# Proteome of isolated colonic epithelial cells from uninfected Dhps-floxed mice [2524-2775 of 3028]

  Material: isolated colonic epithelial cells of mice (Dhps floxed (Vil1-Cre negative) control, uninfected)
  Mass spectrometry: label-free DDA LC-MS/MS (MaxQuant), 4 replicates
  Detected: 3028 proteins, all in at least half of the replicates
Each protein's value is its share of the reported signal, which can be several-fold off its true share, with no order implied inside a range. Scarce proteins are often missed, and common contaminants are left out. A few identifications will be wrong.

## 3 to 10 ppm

| gene name | accession | name |
| --- | --- | --- |
| Abcf2 | Q99LE6 | ATP-binding cassette sub-family F member 2 |
| Acp2 | P24638 | Lysosomal acid phosphatase |
| Adrm1 | Q9JKV1 | Proteasomal ubiquitin receptor ADRM1 |
| Adss2 | P46664 | Adenylosuccinate synthetase isozyme 2 |
| Ahctf1 | Q8CJF7 | Protein ELYS |
| Ank3 | G5E8K5 | Ankyrin-3 |
| Ankrd22 | Q9D3J5 | Ankyrin repeat domain-containing protein 22 |
| Apex1 | P28352 | DNA repair nuclease/redox regulator APEX1 |
| Arfgef1 | G3X9K3 | Brefeldin A-inhibited guanine nucleotide-exchange protein 1 |
| Arfip2 | Q8K221 | Arfaptin-2 |
| Arhgap12 | Q8C0D4 | Rho GTPase-activating protein 12 |
| Arhgap17 | Q3UIA2 | Rho GTPase-activating protein 17 |
| Arhgef16 | Q3U5C8 | Rho guanine nucleotide exchange factor 16 |
| Arl2 | Q9D0J4 | ADP-ribosylation factor-like protein 2 |
| Armh3 | Q6PD19 | Armadillo-like helical domain-containing protein 3 |
| Atp11b | Q6DFW5 | Phospholipid-transporting ATPase IF |
| Birc6 | O88738 | Dual E2 ubiquitin-conjugating enzyme/E3 ubiquitin-protein ligase BIRC6 |
| Bpgm | P15327 | Bisphosphoglycerate mutase |
| Casp7 | P97864 | Caspase-7 |
| Cdc73 | Q8JZM7 | Parafibromin |
| Cdkn2aip | Q8BI72 | CDKN2A-interacting protein |
| Cdv3 | Q4VAA2 | Protein CDV3 |
| Cela2a | P05208 | Chymotrypsin-like elastase family member 2A |
| Ces1e | Q64176 | Carboxylesterase 1E |
| Cnn2 | Q08093 | Calponin-2 |
| Cnn3 | Q9DAW9 | Calponin-3 |
| Cog6 | Q8R3I3 | Conserved oligomeric Golgi complex subunit 6 |
| Cog7 | Q3UM29 | Conserved oligomeric Golgi complex subunit 7 |
| Cog8 | Q9JJA2 | Conserved oligomeric Golgi complex subunit 8 |
| Cracr2a | Q3UP38 | EF-hand calcium-binding domain-containing protein 4B |
| Cwc22 | Q8C5N3 | Pre-mRNA-splicing factor CWC22 homolog |
| Cyp2d26 | Q8CIM7 | Cytochrome P450 2D26 |
| Cyrib | Q921M7 | CYFIP-related Rac1 interactor B |
| Dgat1 | Q9Z2A7 | Diacylglycerol O-acyltransferase 1 |
| Dock1 | Q8BUR4 | Dedicator of cytokinesis protein 1 |
| Duoxa2 | Q9D311 | Dual oxidase maturation factor 2 |
| Ebna1bp2 | Q9D903 | Probable rRNA-processing protein EBP2 |
| Ecpas | Q6PDI5 | Proteasome adapter and scaffold protein ECM29 |
| Ecsit | Q9QZH6 | Evolutionarily conserved signaling intermediate in Toll pathway, mitochondrial |
| Enpp4 | Q8BTJ4 | Bis(5'-adenosyl)-triphosphatase enpp4 |
| Eps15 | P42567 | Epidermal growth factor receptor substrate 15 |
| Eps8 | Q08509 | Epidermal growth factor receptor kinase substrate 8 |
| Ergic2 | Q9CR89 | Endoplasmic reticulum-Golgi intermediate compartment protein 2 |
| Fabp4 | P04117 | Fatty acid-binding protein, adipocyte |
| Fam114a2 | Q8VE88 | Protein FAM114A2 |
| Fbln1 | Q08879 | Fibulin-1 |
| Fdft1 | P53798 | Squalene synthase |
| Fdx1 | P46656 | Adrenodoxin, mitochondrial |
| Flnc | Q8VHX6 | Filamin-C |
| Flot2 | Q60634 | Flotillin-2 |
| Gfer | P56213 | FAD-linked sulfhydryl oxidase ALR |
| Gga1 | Q8R0H9 | ADP-ribosylation factor-binding protein GGA1 |
| Gigyf2 | Q6Y7W8 | GRB10-interacting GYF protein 2 |
| Glul | P15105 | Glutamine synthetase |
| Gmppa | Q922H4 | Mannose-1-phosphate guanylyltransferase regulatory subunit alpha |
| Gnaq | P21279 | Guanine nucleotide-binding protein G(q) subunit alpha |
| Gnl1 | P36916 | Guanine nucleotide-binding protein-like 1 |
| Gpaa1 | Q9WTK3 | GPI-anchor transamidase component GPAA1 |
| Gpr89 | Q8BS95 | Golgi pH regulator |
| Gsdmc3 | Q8CB12 | Gasdermin-C3 |
| Gsk3b | Q9WV60 | Glycogen synthase kinase-3 beta |
| Gsta3 | P30115 | Glutathione S-transferase A3 |
| H2-T23 | P06339 | H-2 class I histocompatibility antigen, D-37 alpha chain |
| Hdgf | P51859 | Hepatoma-derived growth factor |
| Hectd3 | Q3U487 | E3 ubiquitin-protein ligase HECTD3 |
| Hook2 | Q7TMK6 | Protein Hook homolog 2 |
| Hspa4l | P48722 | Heat shock 70 kDa protein 4L |
| Ifih1 | Q8R5F7 | Interferon-induced helicase C domain-containing protein 1 |
| Ints4 | Q8CIM8 | Integrator complex subunit 4 |
| Ints5 | Q8CHT3 | Integrator complex subunit 5 |
| Irf3 | P70671 | Interferon regulatory factor 3 |
| Isca2 | Q9DCB8 | Iron-sulfur cluster assembly 2 homolog, mitochondrial |
| Iscu | Q9D7P6 | Iron-sulfur cluster assembly enzyme ISCU |
| Isyna1 | Q9JHU9 | Inositol-3-phosphate synthase 1 |
| Itln1/Itln1b | O88310 | Intelectin-1a |
| L2hgdh | Q91YP0 | L-2-hydroxyglutarate dehydrogenase, mitochondrial |
| Lactb | Q9EP89 | Serine beta-lactamase-like protein LACTB, mitochondrial |
| Lamtor2 | Q9JHS3 | Ragulator complex protein LAMTOR2 |
| Lemd2 | Q6DVA0 | LEM domain-containing protein 2 |
| Lig1 | P37913 | DNA ligase 1 |
| Lonp2 | Q9DBN5 | Lon protease homolog 2, peroxisomal |
| Lrp1 | Q91ZX7 | Prolow-density lipoprotein receptor-related protein 1 |
| Lrrc40 | Q9CRC8 | Leucine-rich repeat-containing protein 40 |
| Map2k3 | O09110 | Dual specificity mitogen-activated protein kinase kinase 3 |
| Map2k4 | P47809 | Dual specificity mitogen-activated protein kinase kinase 4 |
| Mcat | Q8R3F5 | Malonyl-CoA-acyl carrier protein transacylase, mitochondrial |
| Mospd2 | Q9CWP6 | Motile sperm domain-containing protein 2 |
| Mpp1 | P70290 | 55 kDa erythrocyte membrane protein |
| Mrpl50 | Q8VDT9 | Large ribosomal subunit protein mL50 |
| Mrpl52 | Q9D0Y8 | Large ribosomal subunit protein mL52 |
| Msi2 | Q920Q6 | RNA-binding protein Musashi homolog 2 |
| Mt1 | P02802 | Metallothionein-1 |
| Mthfs | Q9D110 | 5-formyltetrahydrofolate cyclo-ligase |
| Mtpap | Q9D0D3 | Poly(A) RNA polymerase, mitochondrial |
| Myof | Q69ZN7 | Myoferlin |
| Ndufab1 | Q9CR21 | Acyl carrier protein, mitochondrial |
| Nelfb | Q8C4Y3 | Negative elongation factor B |
| Nhlrc2 | Q8BZW8 | NHL repeat-containing protein 2 |
| Nmi | O35309 | N-myc-interactor |
| Noc2l | Q9WV70 | Nucleolar complex protein 2 homolog |
| Nrbp1 | Q99J45 | Nuclear receptor-binding protein |
| Nsun2 | Q1HFZ0 | RNA cytosine C(5)-methyltransferase NSUN2 |
| Nubpl | Q9CWD8 | Iron-sulfur cluster transfer protein NUBPL |
| Nudc | O35685 | Nuclear migration protein nudC |
| Nup62 | Q63850 | Nuclear pore glycoprotein p62 |
| Oma1 | Q9D8H7 | Metalloendopeptidase OMA1, mitochondrial |
| Os9 | Q8K2C7 | Protein OS-9 |
| Pdp1 | Q3UV70 | [Pyruvate dehydrogenase [acetyl-transferring]]-phosphatase 1, mitochondrial |
| Pklr | P53657 | Pyruvate kinase PKLR |
| Pkp1 | P97350 | Plakophilin-1 |
| Pno1 | Q9CPS7 | RNA-binding protein PNO1 |
| Pnpla6 | Q3TRM4 | Patatin-like phospholipase domain-containing protein 6 |
| Polr1c | P52432 | DNA-directed RNA polymerases I and III subunit RPAC1 |
| Polr2e | Q80UW8 | DNA-directed RNA polymerases I, II, and III subunit RPABC1 |
| Polr2h | Q923G2 | DNA-directed RNA polymerases I, II, and III subunit RPABC3 |
| Ppih | Q9D868 | Peptidyl-prolyl cis-trans isomerase H |
| Ppm1g | Q61074 | Protein phosphatase 1G |
| Ppme1 | Q8BVQ5 | Protein phosphatase methylesterase 1 |
| Ppp1r7 | Q3UM45 | Protein phosphatase 1 regulatory subunit 7 |
| Ppp2r2d/Ppp2r2a/Ppp2r2b | Q925E7 | Serine/threonine-protein phosphatase 2A 55 kDa regulatory subunit B delta isoform |
| Prkacb | P68181 | cAMP-dependent protein kinase catalytic subunit beta |
| Prkch | P23298 | Protein kinase C eta type |
| Prkra | Q9WTX2 | Interferon-inducible double-stranded RNA-dependent protein kinase activator A |
| Prpf3 | Q922U1 | U4/U6 small nuclear ribonucleoprotein Prp3 |
| Prpsap1 | Q9D0M1 | Phosphoribosyl pyrophosphate synthase-associated protein 1 |
| Prune1 | Q8BIW1 | Exopolyphosphatase PRUNE1 |
| Psmb8 | P28063 | Proteasome subunit beta type-8 |
| Ptdss1 | Q99LH2 | Phosphatidylserine synthase 1 |
| Ptpn6 | P29351 | Tyrosine-protein phosphatase non-receptor type 6 |
| Pum3 | Q8BKS9 | Pumilio homolog 3 |
| Qrsl1 | Q9CZN8 | Glutamyl-tRNA(Gln) amidotransferase subunit A, mitochondrial |
| Qsox2 | Q3TMX7 | Sulfhydryl oxidase 2 |
| Rab27a | Q9ERI2 | Ras-related protein Rab-27A |
| Rab31 | Q921E2 | Ras-related protein Rab-31 |
| Rab43 | Q8CG50 | Ras-related protein Rab-43 |
| Rab9a | Q9R0M6 | Ras-related protein Rab-9A |
| Rbm17 | Q8JZX4 | Splicing factor 45 |
| Rbm27 | Q5SFM8 | RNA-binding protein 27 |
| Reg3g | O09049 | Regenerating islet-derived protein 3-gamma |
| Relch | Q148V7 | RAB11-binding protein RELCH |
| Rexo2 | Q9D8S4 | Oligoribonuclease, mitochondrial |
| Rigi | Q6Q899 | Antiviral innate immune response receptor RIG-I |
| Rrm1 | P07742 | Ribonucleoside-diphosphate reductase large subunit |
| Rrp12 | Q6P5B0 | RRP12-like protein |
| Rrs1 | Q9CYH6 | Ribosome biogenesis regulatory protein homolog |
| Sae1 | Q9R1T2 | SUMO-activating enzyme subunit 1 |
| Sbds | P70122 | Ribosome maturation protein SBDS |
| Scyl3 | Q9DBQ7 | Protein-associating with the carboxyl-terminal domain of ezrin |
| Selenoi | Q80TA1 | Ethanolaminephosphotransferase 1 |
| Sema4b | Q62179 | Semaphorin-4B |
| Septin11 | Q8C1B7 | Septin-11 |
| Serpina1d | Q00897 | Alpha-1-antitrypsin 1-4 |
| Serpinc1 | P32261 | Antithrombin-III |
| Sil1 | Q9EPK6 | Nucleotide exchange factor SIL1 |
| Skic8 | Q9ERF3 | Superkiller complex protein 8 |
| Slc12a9 | Q99MR3 | Solute carrier family 12 member 9 |
| Slc17a9 | Q8VCL5 | Voltage-gated purine nucleotide uniporter SLC17A9 |
| Slc25a40 | Q8BGP6 | Mitochondrial glutathione transporter SLC25A40 |
| Slc35b1 | P97858 | Solute carrier family 35 member B1 |
| Slc37a1 | Q8R070 | Glucose-6-phosphate exchanger SLC37A1 |
| Snx4 | Q91YJ2 | Sorting nexin-4 |
| Snx9 | Q91VH2 | Sorting nexin-9 |
| Specc1 | Q5SXY1 | Cytospin-B |
| St6galnac2 | P70277 | Alpha-N-acetylgalactosaminide alpha-2,6-sialyltransferase 2 |
| Stat6 | P52633 | Signal transducer and transcription activator 6 |
| Strbp | Q91WM1 | Spermatid perinuclear RNA-binding protein |
| Strn | O55106 | Striatin |
| Stx17 | Q9D0I4 | Syntaxin-17 |
| Stx8 | O88983 | Syntaxin-8 |
| Stxbp2 | Q64324 | Syntaxin-binding protein 2 |
| Svs4 | P18419 | Seminal vesicle secretory protein 4 |
| Svs5 | P30933 | Seminal vesicle secretory protein 5 |
| Tars1 | Q9D0R2 | Threonine--tRNA ligase 1, cytoplasmic |
| Tbcd | Q8BYA0 | Tubulin-specific chaperone D |
| Tex10 | Q3URQ0 | Testis-expressed protein 10 |
| Tex264 | E9Q137 | Testis-expressed protein 264 homolog |
| Thoc5 | Q8BKT7 | THO complex subunit 5 homolog |
| Thoc6 | Q5U4D9 | THO complex subunit 6 homolog |
| Tmco3 | Q8BH01 | Transmembrane and coiled-coil domain-containing protein 3 |
| Tmem186 | Q9CR76 | Transmembrane protein 186 |
| Tmem41b | Q8K1A5 | Transmembrane protein 41B |
| Tmf1 | B9EKI3 | TATA element modulatory factor |
| Tns1/Tns2/Tns3 | E9Q0S6 | Tensin-1 |
| Tom1l2 | Q5SRX1 | TOM1-like protein 2 |
| Tpm2 | P58774 | Tropomyosin beta chain |
| Trappc3 | O55013 | Trafficking protein particle complex subunit 3 |
| Trappc5 | Q9CQA1 | Trafficking protein particle complex subunit 5 |
| Tspan31 | Q9CQ88 | Tetraspanin-31 |
| Ttc38 | A3KMP2 | Tetratricopeptide repeat protein 38 |
| Uaca | Q8CGB3 | Uveal autoantigen with coiled-coil domains and ankyrin repeats |
| Uba2 | Q9Z1F9 | SUMO-activating enzyme subunit 2 |
| Ube2z | Q3UE37 | Ubiquitin-conjugating enzyme E2 Z |
| Vac14 | Q80WQ2 | Protein VAC14 homolog |
| Vps36 | Q91XD6 | Vacuolar protein-sorting-associated protein 36 |
| Vrk1 | Q80X41 | Serine/threonine-protein kinase VRK1 |
| Wasf2 | Q8BH43 | Actin-binding protein WASF2 |
| Xrcc6 | P23475 | X-ray repair cross-complementing protein 6 |
| Yars1 | Q91WQ3 | Tyrosine--tRNA ligase, cytoplasmic |
| Znf207 | Q9JMD0 | BUB3-interacting and GLEBS motif-containing protein ZNF207 |

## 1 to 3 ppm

| gene name | protein id | description |
| --- | --- | --- |
| Aars2 | Q14CH7 | Alanine--tRNA ligase, mitochondrial |
| Aoc1 | Q8JZQ5 | Diamine oxidase [copper-containing] |
| Arfrp1 | Q8BXL7 | ADP-ribosylation factor-related protein 1 |
| Arhgef10l | A2AWP8 | Rho guanine nucleotide exchange factor 10-like protein |
| Atp6ap1 | Q9R1Q9 | V-type proton ATPase subunit S1 |
| Atp6v1d | P57746 | V-type proton ATPase subunit D |
| Btf3l4 | Q9CQH7 | Transcription factor BTF3 homolog 4 |
| Cavin3 | Q91VJ2 | Caveolae-associated protein 3 |
| Ckap5 | A2AGT5 | Cytoskeleton-associated protein 5 |
| Cwc15 | Q9JHS9 | Spliceosome-associated protein CWC15 homolog |
| Dnajb12 | Q9QYI4 | DnaJ homolog subfamily B member 12 |
| Eloc | P83940 | Elongin-C |
| Esrra/Esrrb | O08580 | Steroid hormone receptor ERR1 |
| Fam91a1 | Q3UVG3 | Protein FAM91A1 |
| Fbln5 | Q9WVH9 | Fibulin-5 |
| Grsf1 | Q8C5Q4 | G-rich sequence factor 1 |
| Gtpbp4 | Q99ME9 | GTP-binding protein 4 |
| H2-Aa | P14434 | H-2 class II histocompatibility antigen, A-B alpha chain |
| Hmbs | P22907 | Porphobilinogen deaminase |
| Ipo9 | Q91YE6 | Importin-9 |
| Isoc1 | Q91V64 | Isochorismatase domain-containing protein 1 |
| Ldlr | P35951 | Low-density lipoprotein receptor |
| Lpcat2 | Q8BYI6 | Lysophosphatidylcholine acyltransferase 2 |
| Mcm5 | P49718 | DNA replication licensing factor MCM5 |
| Mcub | Q810S1 | Calcium uniporter regulatory subunit MCUb, mitochondrial |
| Mon2 | Q80TL7 | Protein MON2 homolog |
| Nelfa | Q8BG30 | Negative elongation factor A |
| Nup58 | Q8R332 | Nucleoporin p58/p45 |
| Nup85 | Q8R480 | Nuclear pore complex protein Nup85 |
| Pdxk | Q8K183 | Pyridoxal kinase |
| Ppp1r10 | Q80W00 | Serine/threonine-protein phosphatase 1 regulatory subunit 10 |
| Ppp1r12a | Q9DBR7 | Protein phosphatase 1 regulatory subunit 12A |
| Rab8b | P61028 | Ras-related protein Rab-8B |
| Rbm19 | Q8R3C6 | Probable RNA-binding protein 19 |
| Rpl7l1 | Q9D8M4 | Large ribosomal subunit protein uL30-like 1 |
| Rrp9 | Q91WM3 | U3 small nucleolar RNA-interacting protein 2 |
| Slc25a51 | Q5HZI9 | Mitochondrial nicotinamide adenine dinucleotide transporter SLC25A51 |
| Srpk1 | O70551 | SRSF protein kinase 1 |
| Svs3a | F2Z472 | Seminal vesicle secretory protein 3A |
| Tep1 | P97499 | Telomerase protein component 1 |
| Tom1 | O88746 | Target of Myb1 membrane trafficking protein |
| Tor1b | Q9ER41 | Torsin-1B |
| Tor2a | Q8R1J9 | Torsin-2A |
| Trim14 | Q8BVW3 | Tripartite motif-containing protein 14 |
| Uba6 | Q8C7R4 | Ubiquitin-like modifier-activating enzyme 6 |
| Ube2g2 | P60605 | Ubiquitin-conjugating enzyme E2 G2 |
| Usp47 | Q8BY87 | Ubiquitin carboxyl-terminal hydrolase 47 |
| Utp15 | Q8C7V3 | U3 small nucleolar RNA-associated protein 15 homolog |
| Utp3 | Q9JI13 | Something about silencing protein 10 |
| Wdr11 | Q8K1X1 | WD repeat-containing protein 11 |
| Wdr3 | Q8BHB4 | WD repeat-containing protein 3 |
| Xab2 | Q9DCD2 | Pre-mRNA-splicing factor SYF1 |
| Xpnpep1 | Q6P1B1 | Xaa-Pro aminopeptidase 1 |